# Calmodulin-lysine N-methyltransferase (CAMKMT) in Homo sapiens

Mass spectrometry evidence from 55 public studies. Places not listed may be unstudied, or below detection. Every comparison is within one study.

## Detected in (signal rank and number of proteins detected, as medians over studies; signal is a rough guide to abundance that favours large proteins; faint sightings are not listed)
• embryoid bodies; rank 4100 of 9500 (1 study)
• U937 cells; rank 3200 of 5400 (2 studies, 2100 to 4200)
• PSN1 cells; rank 4100 of 8900 (1 study)
• MDA-MB-468 cells; rank 4800 of 11000 (1 study)
• SK-N-BE(2) cells; rank 4100 of 7600 (1 study)
• iPSC-derived dopaminergic neurons; rank 4500 of 8800 (1 study)
• induced pluripotent stem cells; rank 4300 of 8000 (7 studies, 3000 to 5000)
• Ramos cells; rank 4200 of 6800 (1 study)
• U1 cells (Homo sapiens with Human immunodeficiency virus 1); rank 4100 of 6400 (1 study)
• PANC-1 cells; rank 4900 of 8400 (1 study)
• HEK293T cells; rank 4900 of 8100 (3 studies, 4100 to 6700)
• KCNR cells; rank 5100 of 8700 (1 study)
• MCF-7 cells; rank 4800 of 7400 (1 study)
• SW480 cells; rank 5000 of 7900 (1 study)
• OPM-2 cells; rank 5200 of 8100 (1 study)
• NALM-6 cells; rank 5200 of 8100 (1 study)
• embryonic stem cells; rank 5700 of 9300 (2 studies, 5200 to 6200)
• HEK293 cells; rank 5300 of 8100 (4 studies, 3300 to 6900)
• induced neurons; rank 5700 of 8700 (2 studies, 4800 to 6500)
• HCT116 cells; rank 5800 of 9000 (2 studies, 4300 to 7300)
• Merkel cell carcinoma xenograft tumor (Homo sapiens with Mus musculus); rank 6300 of 11000 (1 study)
• SW620 cells; rank 5500 of 7900 (1 study)
• lymphoma cell lines; rank 5900 of 9100 (1 study)
• LS180 cells; rank 6600 of 11000 (1 study)
• SW1463 cells; rank 5900 of 8600 (1 study)
• HT-29 cells; rank 6600 of 9400 (2 studies, 6300 to 6800)
• 1321N1 cells; rank 7200 of 11000 (1 study)
• SK-MEL-28 cells; rank 7300 of 11000 (1 study)

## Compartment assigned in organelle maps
• cytosol; U2OS cells, HEK293 cells
• cytosol, including cytoskeleton; MCF7 cells
• nucleus; iNeurons

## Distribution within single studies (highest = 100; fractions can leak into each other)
• SK-BR-3 cells 100, LCC2 cells 70, MCF7 cells 59, HCC1569 cells 54, down to BT-549 cells 39
• CAL-51 cells 100, HCC1143 cells 69, T47D cells 64, HCC38 cells 55, down to SUM149PT cells 30
• HCC1599 cells 100, MDA-MB-468 cells 62, MDA-MB-453 cells 57, MDA-MB-231 cells 44, down to HCC2157 cells 40

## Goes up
• primary B cells isolated from human peripheral blood and cultured | EBV infection (2 days) vs uninfected | 1.8-fold (n=3)
• primary B cells isolated from human peripheral blood and cultured | EBV infection (4 days) vs uninfected | 2.1-fold (n=3)
• primary B cells isolated from human peripheral blood and cultured | EBV infection (7 days) vs uninfected | 2.2-fold (n=3)
• primary B cells isolated from human peripheral blood and cultured | EBV infection (14 days) vs uninfected | 2.1-fold (n=3)
• human HT-1080 fibrosarcoma cells | elesclomol with CuCl2 vs vehicle (DMSO) | 1.4-fold (n=3)
• proliferative early-passage human IMR90 lung fibroblasts | serum starvation (0.01% FBS, 1 day) vs complete medium | 2.1-fold (n=3)
• human induced pluripotent stem cells 201B7 vs human dermal fibroblasts HDF1388 in culture | iPSC 201B7 vs parental dermal fibroblasts | 2.3-fold (n=3)
• human OCI-Ly7 diffuse large B cell lymphoma cells | EZH2 inhibitor vs DMSO | 1.6-fold (n=4)
• human RPE1 cells arrested in G1 with palbociclib | palbociclib alone (enlarged) vs palbociclib plus Torin1 for 6 days | 1.9-fold (n=3)
• human naive pluripotent stem cells differentiated in 2D culture toward trophectoderm | 2% DMSO vs N2B27 medium without DMSO | 2.1-fold
• human WERI-RB1 retinoblastoma cells | etoposide-resistant WERI-ETOR vs parental WERI-RB1 | 2.4-fold (n=5)

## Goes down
• human A375 melanoma cells | vemurafenib (24 h) vs untreated | quantified only in untreated (n=3)
• human Calu-3 lung adenocarcinoma cells | ancestral SARS-CoV-2 (7 days) vs UV-inactivated ancestral virus | 1.3-fold (n=3)
• human Calu-3 lung adenocarcinoma cells | ancestral SARS-CoV-2 (7 days) vs not infected | 1.3-fold (n=3)
• human Calu-3 lung adenocarcinoma cells | alpha variant SARS-CoV-2 (7 days) vs not infected | 1.4-fold (n=3)
• human HEK293 wild-type cells | hypoxia (1% O2, 1 week) vs normoxia (21% O2) | 3.8-fold (n=3)
• human hiPSC-derived Ngn2-induced neurons vs human hiPSCs | Ngn2-induced neurons (18 days) vs hiPSCs | 2-fold (n=2)
• H9 human embryonic stem cells differentiating into induced neurons by NGN2 induction | day 1 vs day 0 of neuronal differentiation | 1.4-fold (n=2)
• H9 human embryonic stem cells differentiating into induced neurons by NGN2 induction | day 6 vs day 0 of neuronal differentiation | 1.5-fold (n=2)
• H9 human embryonic stem cells differentiating into induced neurons by NGN2 induction | day 8 vs day 0 of neuronal differentiation | 1.4-fold (n=2)
• H9 human embryonic stem cells differentiating into induced neurons by NGN2 induction | day 10 vs day 0 of neuronal differentiation | 1.4-fold (n=2)
• H9 human embryonic stem cells differentiating into induced neurons by NGN2 induction | day 12 vs day 0 of neuronal differentiation | 1.6-fold (n=2)
• human iPSC-derived cardiomyocytes | day 60 vs day 5 of maturation, wild type | 4.7-fold (n=3)
• human induced pluripotent stem cells differentiated into keratinocytes in culture | day 17 of differentiation vs day 0 | 2.8-fold (n=5)
• human Ff-I01 iPSCs differentiated into hepatocyte-like cells in 2D culture | day 4 of differentiation vs day 0 iPSCs | 1.8-fold (n=2)
• human Ff-I01 iPSCs differentiated into hepatocyte-like cells in 2D culture | day 7 of differentiation vs day 0 iPSCs | 2.5-fold (n=3)
• human Ff-I01 iPSCs differentiated into hepatocyte-like cells in 2D culture | day 9 of differentiation vs day 0 iPSCs | 2.4-fold (n=3)
• human Ff-I01 iPSCs differentiated into hepatocyte-like cells in 2D culture | day 11 of differentiation vs day 0 iPSCs | 2.9-fold (n=3); this study has 3 more such comparisons
• human MCF7 breast cancer cells | tamoxifen-resistant (TAMR) vs parental, both serum-starved and unstimulated | 3.9-fold (n=3)
• human SEM B-cell acute lymphoblastic leukemia cells carrying an auxin-inducible degron on CTCF | CTCF degradation by IAA (24 h) vs untreated | 1.6-fold (n=3)
• human SEM B-cell acute lymphoblastic leukemia cells carrying an auxin-inducible degron on CTCF | CTCF degradation by IAA (48 h) vs untreated | 2.2-fold (n=3)
• in vitro differentiated human SGBS adipocytes | rosiglitazone vs DMSO (8 days) | 1.6-fold (n=3)
• in vitro differentiated human SGBS adipocytes | 10 µM TBBPA vs DMSO (8 days) | 2.4-fold (n=4)
• in vitro differentiated human SGBS adipocytes | 10 µM TCBPA vs DMSO (8 days) | 1.8-fold (n=4)
• human SW620 colorectal adenocarcinoma cells vs human SW480 colorectal adenocarcinoma cells | SW620 vs SW480 cells | 1.4-fold (n=3)
• human SW620 colorectal adenocarcinoma cells | Pladienolide B (1.5 nM, 48 h) vs untreated | 1.3-fold (n=3)
• human U251 glioblastoma cells under continuous temozolomide treatment | temozolomide for 6 days vs untreated | 2-fold (n=5)
• human U251 glioblastoma cells under continuous temozolomide treatment | temozolomide for 10 days vs untreated | 1.7-fold (n=5)

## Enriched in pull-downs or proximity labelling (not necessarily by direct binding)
• Strep-tag pull-downs from human HEK293T cell lysate with recombinant H1.2 bait vs Strep-tag pull-downs from human HEK293T cell lysate with no bait protein | H1.2 pull-down vs beads only | quantified only in H1.2 wild-type (n=3)